FXYD5 (FXYD domain-containing ion transport regulator 5) in Homo sapiens [Q96DB9]

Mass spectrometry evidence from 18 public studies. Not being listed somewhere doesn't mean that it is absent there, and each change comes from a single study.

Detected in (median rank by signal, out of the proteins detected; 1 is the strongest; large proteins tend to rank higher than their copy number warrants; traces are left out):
- U-87 MG cells; rank 3100 of 7400 (1 study)
- PC-3 cells; rank 3500 of 7500 (1 study)
- T cells; rank 2500 of 3700 (1 study)
- GAMG cells; rank 3600 of 7400 (1 study)
- U937 cells; rank 3200 of 5400 (2 studies, 2900 to 3600)
- induced pluripotent stem cells; rank 4000 of 7900 (2 studies, 3900 to 4100)
- Kasumi-1 cells; rank 3500 of 5900 (1 study)
- UT-7 cells; rank 3700 of 5900 (1 study)
- HaCaT cells; rank 4500 of 8400 (1 study)
- A549 cells; rank 4600 of 8200 (1 study)
- HL-60 cells; rank 3800 of 5700 (1 study)
- peripheral blood mononuclear cells; rank 4100 of 6600 (1 study)
- PLB-985 cells; rank 3900 of 5900 (1 study)
- U251 cells; rank 3800 of 5400 (1 study)
- ME-1 cells; rank 4000 of 5800 (1 study)
- HEK293 cells; rank 4900 of 8700 (2 studies, 4300 to 5600)
- leukemic stem/progenitor cells; rank 5300 of 7800 (1 study)

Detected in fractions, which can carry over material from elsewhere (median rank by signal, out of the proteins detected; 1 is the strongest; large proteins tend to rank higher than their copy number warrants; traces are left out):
- pancreatic cancer cell lines, cell surface; rank 550 of 3600 (1 study)

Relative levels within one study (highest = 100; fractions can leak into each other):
- MDA-MB-157 cells 100, SUM149PT cells 49, BT-20 cells 32, HCC1143 cells 21, down to MCF7 cells 13
- BT-549 cells 100, HCC1599 cells 98, HCC2157 cells 81, HCC1937 cells 51, down to MDA-MB-453 cells 38

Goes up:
- human HEK293 cells; ATP5F1B knockout vs wild type: 1.7x (n=3)

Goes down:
- human A431 epidermoid carcinoma cells; gefitinib (24 h) vs untreated, both with BCL6 siRNA: 1.6x (n=3)
- human A431 epidermoid carcinoma cells; gefitinib (48 h) vs untreated, both with BCL6 siRNA: 2.2x (n=3)
- human A549 cells; influenza A virus infection (18 h) vs mock: quantified only in mock (n=3)
- cultured human cells; covalent PIN1 inhibitor CL71 vs DMSO: 1.6x (n=2)
- cultured human cells; covalent PIN1 inhibitor CL74 vs DMSO: 1.4x (n=2)
- human U251 glioblastoma cells; 10 µM L41 (72 h) vs untreated: 1.8x (n=3)

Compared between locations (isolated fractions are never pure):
- Homo sapiens CD4+ T cells; membrane/organelle fraction vs cytosol, resting cells: 2.5x higher (n=3)